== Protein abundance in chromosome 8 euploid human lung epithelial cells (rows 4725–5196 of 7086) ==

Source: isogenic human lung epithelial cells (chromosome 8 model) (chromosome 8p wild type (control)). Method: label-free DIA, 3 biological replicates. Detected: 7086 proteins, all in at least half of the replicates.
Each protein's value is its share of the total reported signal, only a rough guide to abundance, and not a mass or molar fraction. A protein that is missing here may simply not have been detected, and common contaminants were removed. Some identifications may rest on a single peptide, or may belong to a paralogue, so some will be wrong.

4725. PALS1	19 ppm
4726. RAB4B	19 ppm
4727. BNIP1	19 ppm
4728. GAN	19 ppm
4729. RHOT1	19 ppm
4730. GFPT2	19 ppm
4731. STX4	19 ppm
4732. FADS1	19 ppm
4733. TRIM33	19 ppm
4734. ACYP2	19 ppm
4735. CYP20A1	19 ppm
4736. SYNPO	19 ppm
4737. POGLUT2	19 ppm
4738. SLC7A6OS	19 ppm
4739. RTL8C	19 ppm
4740. DVL1	19 ppm
4741. TMBIM6	19 ppm
4742. WWTR1	19 ppm
4743. VPS37C	19 ppm
4744. KIF21A	19 ppm
4745. METTL2A	19 ppm
4746. SIPA1L1	19 ppm
4747. WDR13	19 ppm
4748. WBP2	19 ppm
4749. SNX24	19 ppm
4750. GATC	19 ppm
4751. MPHOSPH6	19 ppm
4752. KDELR1	19 ppm
4753. XPNPEP3	19 ppm
4754. DENND4C	19 ppm
4755. SFT2D3	19 ppm
4756. DDX20	19 ppm
4757. RNF14	19 ppm
4758. PFN3	19 ppm
4759. KLF16	19 ppm
4760. CDC42EP2	19 ppm
4761. GEMIN8	19 ppm
4762. C6orf47	19 ppm
4763. NABP2	19 ppm
4764. SNX9	19 ppm
4765. MORC2	19 ppm
4766. HELZ2	19 ppm
4767. APTX	19 ppm
4768. TRABD	19 ppm
4769. ALG3	19 ppm
4770. TSR3	19 ppm
4771. TRPT1	19 ppm
4772. ANAPC2	19 ppm
4773. GIT2	19 ppm
4774. IVNS1ABP	19 ppm
4775. SLC35B1	19 ppm
4776. TRAPPC8	19 ppm
4777. MSRA	19 ppm
4778. FADS2	19 ppm
4779. ZMAT2	19 ppm
4780. PEX1	19 ppm
4781. POLR3E	19 ppm
4782. ATP2C1	19 ppm
4783. TFB1M	19 ppm
4784. COBLL1	19 ppm
4785. HLA-F	19 ppm
4786. SLC39A11	18 ppm
4787. DIAPH2	18 ppm
4788. CMTM3	18 ppm
4789. MICAL2	18 ppm
4790. CEP41	18 ppm
4791. KIFAP3	18 ppm
4792. GALM	18 ppm
4793. NCAPD3	18 ppm
4794. SELENOO	18 ppm
4795. MCCC1	18 ppm
4796. SLC29A1	18 ppm
4797. MOSPD2	18 ppm
4798. SPAST	18 ppm
4799. LPIN1	18 ppm
4800. THYN1	18 ppm
4801. TUBGCP6	18 ppm
4802. CXXC1	18 ppm
4803. IFI44L	18 ppm
4804. SPPL2A	18 ppm
4805. TMEM160	18 ppm
4806. TGFB1	18 ppm
4807. LIAS	18 ppm
4808. SCAF11	18 ppm
4809. SNX18	18 ppm
4810. RNF121	18 ppm
4811. UBE2F	18 ppm
4812. DOCK6	18 ppm
4813. VPS50	18 ppm
4814. NDEL1	18 ppm
4815. PRCC	18 ppm
4816. HS2ST1	18 ppm
4817. TRMU	18 ppm
4818. GFM2	18 ppm
4819. CTTNBP2NL	18 ppm
4820. CLDN1	18 ppm
4821. POLA1	18 ppm
4822. SLC25A19	18 ppm
4823. PI4K2B	18 ppm
4824. ACTR5	18 ppm
4825. PEX3	18 ppm
4826. STAP2	18 ppm
4827. ZCCHC9	18 ppm
4828. HPS6	18 ppm
4829. LRRC8D	18 ppm
4830. DHDH	18 ppm
4831. TDRKH	18 ppm
4832. SLC25A36/SLC25A33	18 ppm
4833. TAF9	18 ppm
4834. TRMT11	18 ppm
4835. THAP11	18 ppm
4836. FOXO3	18 ppm
4837. SEC22A	18 ppm
4838. MED10	18 ppm
4839. POLR2J	18 ppm
4840. TDRP	18 ppm
4841. TIPIN	18 ppm
4842. SPAG1	18 ppm
4843. STX8	18 ppm
4844. LGALS8	18 ppm
4845. ZFAND1	18 ppm
4846. CRLF3	18 ppm
4847. MTARC2	18 ppm
4848. POFUT2	18 ppm
4849. CLDND1	18 ppm
4850. ZC2HC1A	18 ppm
4851. NUB1	18 ppm
4852. NSMCE2	18 ppm
4853. TNFRSF12A	18 ppm
4854. BDH2	18 ppm
4855. UBR3	18 ppm
4856. PTPN6	18 ppm
4857. CEP250	18 ppm
4858. TTK	18 ppm
4859. RBCK1	18 ppm
4860. EFEMP1	18 ppm
4861. SLU7	18 ppm
4862. SMAD5	18 ppm
4863. TONSL	18 ppm
4864. MRTFB	18 ppm
4865. CASKIN2	18 ppm
4866. SCRN3	18 ppm
4867. DNTTIP1	18 ppm
4868. NEDD1	18 ppm
4869. MTFR1	18 ppm
4870. CLGN	18 ppm
4871. PIK3R1	18 ppm
4872. ZMIZ2	18 ppm
4873. TMEM256	18 ppm
4874. CBR4	18 ppm
4875. CSNK1G2	18 ppm
4876. GGPS1	18 ppm
4877. DIDO1	18 ppm
4878. COMMD1	18 ppm
4879. EPHX2	18 ppm
4880. F8A1	18 ppm
4881. MAP4K5	18 ppm
4882. APPL1	18 ppm
4883. MLST8	17 ppm
4884. TK2	17 ppm
4885. PRKRIP1	17 ppm
4886. AVL9	17 ppm
4887. SVIL	17 ppm
4888. RASAL2	17 ppm
4889. MON1A	17 ppm
4890. RNF2	17 ppm
4891. BAG4	17 ppm
4892. STAG1	17 ppm
4893. ACSF2	17 ppm
4894. DCAF8	17 ppm
4895. GPCPD1	17 ppm
4896. BCL9L	17 ppm
4897. PDZD11	17 ppm
4898. NISCH	17 ppm
4899. PKP4	17 ppm
4900. RPAP1	17 ppm
4901. GSTM2	17 ppm
4902. GPT2	17 ppm
4903. TRAPPC10	17 ppm
4904. IGFBP7	17 ppm
4905. TLR2	17 ppm
4906. JUN	17 ppm
4907. RBM19	17 ppm
4908. RBM45	17 ppm
4909. CREG1	17 ppm
4910. PIEZO1	17 ppm
4911. SNIP1	17 ppm
4912. NF2	17 ppm
4913. PRKD2	17 ppm
4914. ELOF1	17 ppm
4915. BOD1	17 ppm
4916. FARS2	17 ppm
4917. ATAD2	17 ppm
4918. LENG1	17 ppm
4919. SKP2	17 ppm
4920. ESS2	17 ppm
4921. NEU1	17 ppm
4922. PITPNC1	17 ppm
4923. TAF7	17 ppm
4924. BUB1B	17 ppm
4925. TUT7	17 ppm
4926. SYK	17 ppm
4927. PSMG4	17 ppm
4928. THOC7	17 ppm
4929. COL4A1	17 ppm
4930. TAOK1	17 ppm
4931. MIA2	17 ppm
4932. LRRC41	17 ppm
4933. FNDC3A	17 ppm
4934. NOMO1	17 ppm
4935. PPTC7	17 ppm
4936. C3	17 ppm
4937. MRPL30	17 ppm
4938. IRS1	17 ppm
4939. CEP78	17 ppm
4940. TNFAIP8	17 ppm
4941. SLC44A2	17 ppm
4942. PTCD1	17 ppm
4943. GOLGA4	17 ppm
4944. INO80E	17 ppm
4945. GTPBP6	17 ppm
4946. B4GALT7	17 ppm
4947. C2orf49	17 ppm
4948. PHACTR4	17 ppm
4949. ZNF830	17 ppm
4950. RAB4A	17 ppm
4951. CHM	17 ppm
4952. DOCK9	17 ppm
4953. BSCL2	17 ppm
4954. YES1	17 ppm
4955. ODR4	17 ppm
4956. WBP4	17 ppm
4957. PHRF1	17 ppm
4958. ERCC6	17 ppm
4959. YTHDF1	17 ppm
4960. MRM1	17 ppm
4961. BLOC1S1	17 ppm
4962. NDUFAF5	17 ppm
4963. VPS26C	17 ppm
4964. RAPH1	17 ppm
4965. EHMT1	17 ppm
4966. MMGT1	17 ppm
4967. ATP6V0A2	17 ppm
4968. NDC80	17 ppm
4969. SYT4	17 ppm
4970. BSDC1	17 ppm
4971. TYMS	17 ppm
4972. EXOC6	17 ppm
4973. KIDINS220	17 ppm
4974. ECT2	17 ppm
4975. PARS2	17 ppm
4976. GOLPH3L	17 ppm
4977. NSMCE3	17 ppm
4978. CEP131	17 ppm
4979. TRUB1	17 ppm
4980. PNPLA6	17 ppm
4981. MED8	17 ppm
4982. MAP2K7	16 ppm
4983. E2F4	16 ppm
4984. MTFR2	16 ppm
4985. ZMYM3	16 ppm
4986. C5orf22	16 ppm
4987. TTC13	16 ppm
4988. TRAPPC9	16 ppm
4989. VDR	16 ppm
4990. SPTY2D1	16 ppm
4991. RILPL1	16 ppm
4992. SP1	16 ppm
4993. PHC2	16 ppm
4994. MT-ND5	16 ppm
4995. MIDEAS	16 ppm
4996. KIF22	16 ppm
4997. MICU1	16 ppm
4998. DNAJB2	16 ppm
4999. RAB31	16 ppm
5000. MAPK8	16 ppm
5001. UTRN	16 ppm
5002. MAEA	16 ppm
5003. HAUS5	16 ppm
5004. TMEM9B	16 ppm
5005. TXNIP	16 ppm
5006. MYL6B	16 ppm
5007. DYNC2I2	16 ppm
5008. STARD10	16 ppm
5009. HMGXB4	16 ppm
5010. FAR1	16 ppm
5011. MARVELD1	16 ppm
5012. DCAKD	16 ppm
5013. SPEN	16 ppm
5014. PEX11B	16 ppm
5015. FIGNL1	16 ppm
5016. PCCA	16 ppm
5017. OPTN	16 ppm
5018. DUSP4	16 ppm
5019. RRP36	16 ppm
5020. ACBD6	16 ppm
5021. HMG20A	16 ppm
5022. ALG11	16 ppm
5023. HDAC3	16 ppm
5024. IFT74	16 ppm
5025. IPO13	16 ppm
5026. SEMA4B	16 ppm
5027. ACTR8	16 ppm
5028. RUNX1	16 ppm
5029. COX14	16 ppm
5030. DCAF16	16 ppm
5031. DDX28	16 ppm
5032. USE1	16 ppm
5033. BRAP	16 ppm
5034. PTPRA	16 ppm
5035. DAGLB	16 ppm
5036. REEP3	16 ppm
5037. SIPA1	16 ppm
5038. AREG	16 ppm
5039. KLHL9	16 ppm
5040. TARBP2	16 ppm
5041. PANK3	16 ppm
5042. ABCG8	16 ppm
5043. URI1	16 ppm
5044. SCFD2	16 ppm
5045. RABGAP1L	16 ppm
5046. NCBP2AS2	16 ppm
5047. HEATR6	16 ppm
5048. SLC39A14	16 ppm
5049. LIMCH1	16 ppm
5050. PNPLA7	16 ppm
5051. PRXL2B	16 ppm
5052. CAMK4	16 ppm
5053. ADGRG1	16 ppm
5054. LRRC20	16 ppm
5055. GPATCH8	16 ppm
5056. SMC5	16 ppm
5057. MSI2	16 ppm
5058. TUBB2B	16 ppm
5059. TTF2	16 ppm
5060. CDCA7L	16 ppm
5061. HDDC3	16 ppm
5062. PAXBP1	16 ppm
5063. UEVLD	16 ppm
5064. LAMB2	16 ppm
5065. HDAC7	16 ppm
5066. PEX13	16 ppm
5067. BLOC1S4	16 ppm
5068. INTS12	16 ppm
5069. NSRP1	16 ppm
5070. RIPOR1	16 ppm
5071. PIGG	16 ppm
5072. DNAJC5	16 ppm
5073. KLF5	16 ppm
5074. TNFAIP3	16 ppm
5075. GSTT1	16 ppm
5076. SREK1	16 ppm
5077. TRAPPC11	16 ppm
5078. ZWINT	16 ppm
5079. RNF123	16 ppm
5080. ZBTB7A	16 ppm
5081. NOTCH2	16 ppm
5082. GNPAT	16 ppm
5083. PIP5K1A	16 ppm
5084. FAM83G	16 ppm
5085. CARMIL1	16 ppm
5086. SMG1	16 ppm
5087. TRAFD1	16 ppm
5088. SRBD1	16 ppm
5089. TUFT1	16 ppm
5090. CAAP1	15 ppm
5091. SLC5A3	15 ppm
5092. PPP1R12C	15 ppm
5093. DGAT1	15 ppm
5094. GPATCH11	15 ppm
5095. EFNB2	15 ppm
5096. CNN1	15 ppm
5097. D2HGDH	15 ppm
5098. ABHD12	15 ppm
5099. ADAM17	15 ppm
5100. TBC1D17	15 ppm
5101. STK11IP	15 ppm
5102. B3GNT3	15 ppm
5103. SPC24	15 ppm
5104. USP22	15 ppm
5105. ZNF281	15 ppm
5106. NAA38	15 ppm
5107. EIF2AK4	15 ppm
5108. MED12	15 ppm
5109. DGUOK	15 ppm
5110. RASAL1	15 ppm, seen in 2 of 3
5111. VTI1A	15 ppm
5112. RBM7	15 ppm
5113. SETD1A	15 ppm
5114. AKR1C2	15 ppm
5115. TOR2A	15 ppm
5116. RBPJ	15 ppm
5117. VIRMA	15 ppm
5118. CYBC1	15 ppm
5119. NRF1	15 ppm
5120. RNF169	15 ppm
5121. LRRC8C	15 ppm
5122. OCC1	15 ppm
5123. TRIM11	15 ppm
5124. RNASET2	15 ppm
5125. POLR3K	15 ppm
5126. TGS1	15 ppm
5127. TMEM164	15 ppm
5128. GDAP1	15 ppm
5129. MYO19	15 ppm
5130. SNUPN	15 ppm
5131. MAN1B1	15 ppm
5132. MEF2D	15 ppm
5133. CA12	15 ppm
5134. CD63	15 ppm
5135. USP12/USP46	15 ppm
5136. HEMK2	15 ppm
5137. SHOC2	15 ppm
5138. LONP2	15 ppm
5139. AP4B1	15 ppm
5140. LENG8	15 ppm
5141. FANCI	15 ppm
5142. CPTP	15 ppm
5143. PGM2L1	15 ppm
5144. ZC3H7A	15 ppm
5145. CROT	15 ppm
5146. PTS	15 ppm
5147. CHD1L	15 ppm
5148. MED30	15 ppm
5149. LMO7	15 ppm
5150. ANO10	15 ppm
5151. KAT6B	15 ppm
5152. RHBDD1	15 ppm
5153. CRTC1	15 ppm
5154. URGCP	15 ppm
5155. MTRES1	15 ppm
5156. CPA4	15 ppm
5157. PAK4	15 ppm
5158. ALKBH6	15 ppm
5159. ETFDH	15 ppm
5160. ARPIN	15 ppm
5161. BORCS7	15 ppm
5162. ICMT	15 ppm
5163. CASP2	15 ppm
5164. DECR2	15 ppm
5165. ARMH3	15 ppm
5166. NR2F6	15 ppm
5167. CRYBG3	15 ppm
5168. PRKCA	15 ppm
5169. TBC1D22A	15 ppm
5170. SLCO1C1	15 ppm
5171. LACTB	15 ppm
5172. FAP	15 ppm
5173. STON2	15 ppm
5174. TP53BP2	15 ppm
5175. ANKS1A	15 ppm
5176. NIPBL	15 ppm
5177. DSN1	15 ppm
5178. SLC27A3	15 ppm
5179. TCF4	15 ppm
5180. HEATR5B	15 ppm
5181. HAUS8	15 ppm
5182. EEF2K	15 ppm
5183. TEX30	15 ppm
5184. TDP2	15 ppm
5185. MCEMP1	15 ppm
5186. RFK	15 ppm
5187. NFYA	15 ppm
5188. VPS72	15 ppm
5189. PPP2R1B	15 ppm
5190. FZD6	15 ppm
5191. ATG2A	15 ppm
5192. PEAR1	15 ppm
5193. POU2F1	15 ppm
5194. CDC25C	15 ppm
5195. TTC39B	15 ppm
5196. MPHOSPH8	15 ppm